Title: SNC1 (Synaptobrevin homolog 1) in Saccharomyces cerevisiae

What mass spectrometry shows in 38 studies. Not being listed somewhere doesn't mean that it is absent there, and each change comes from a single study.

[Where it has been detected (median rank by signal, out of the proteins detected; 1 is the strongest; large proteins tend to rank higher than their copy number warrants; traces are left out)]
* colonies [rank 780 of 2500 (1 study)]
* cultured cells [rank 1500 of 3600 (33 studies, middle half 1100 to 1700)]

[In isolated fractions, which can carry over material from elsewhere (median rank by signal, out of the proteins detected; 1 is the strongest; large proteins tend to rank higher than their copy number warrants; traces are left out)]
* cultured cells, 12,000 g pellet [rank 610 of 3600 (1 study)]
* cultured cells, 24,000 g pellet [rank 600 of 3400 (1 study)]
* cultured cells, 1,000 g pellet [rank 1200 of 3900 (1 study)]

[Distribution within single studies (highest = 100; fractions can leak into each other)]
* fractions of cultured cells: carbonate-washed membranes 100, ER membranes, Rtn1 immunoisolation 40, crude membranes 38, whole 13
* fractions of cultured cells: 24,000 g pellet 100, 12,000 g pellet 97, 1,000 g pellet 63, 6,000 g pellet 55, down to cytosol 12

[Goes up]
* 37 °C vs 23 °C in wild type [mitochondria isolated from Saccharomyces cerevisiae YPH499 cells]: 2.2× (n=4)

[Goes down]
* whi2 deletion vs wild type [Saccharomyces cerevisiae P1 strain colonies grown 4 days on GMA medium]: 1.6× (n=3)
* psr1 psr2 double deletion vs wild type [Saccharomyces cerevisiae P1 strain colonies grown 4 days on GMA medium]: 1.6× (n=3)
* replicatively aged vs young cells, both under caloric restriction [whole-cell extracts of Saccharomyces cerevisiae cells sorted by replicative age]: 5.5× (n=3)
* Zeocin vs untreated, in wild-type cells [chromatin fraction of alpha-factor G1-arrested Saccharomyces cerevisiae cells]: 1.3× (n=3)
* desiccated and rehydrated soluble fraction vs total lysate [clarified lysate of Saccharomyces cerevisiae BY4742 cells from log-phase culture]: 2.2× (n=3)

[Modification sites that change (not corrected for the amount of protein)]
* S25 phosphorylation (P31109): npr1 deletion vs wild type, both treated with rapamycin for 1 h [Saccharomyces cerevisiae cells grown in synthetic dextrose complete medium]: 7.1× lower (n=3)
* S25 phosphorylation (P31109): nitrogen starvation vs exponential growth, wild type [Saccharomyces cerevisiae wild-type cells grown in synthetic dextrose complete medium]: 15× higher (n=6)
* S59 phosphorylation (P31109): rim15 deletion vs wild type, both treated with rapamycin for 1 h [Saccharomyces cerevisiae cells grown in synthetic dextrose complete medium]: 2× lower (n=3)
* T5 phosphorylation (P31109): nitrogen starvation vs exponential growth, wild type [Saccharomyces cerevisiae wild-type cells grown in synthetic dextrose complete medium]: 1.6× higher (n=6)
* Y10 phosphorylation (P31109): nitrogen starvation vs exponential growth, wild type [Saccharomyces cerevisiae wild-type cells grown in synthetic dextrose complete medium]: 9.2× higher (n=6)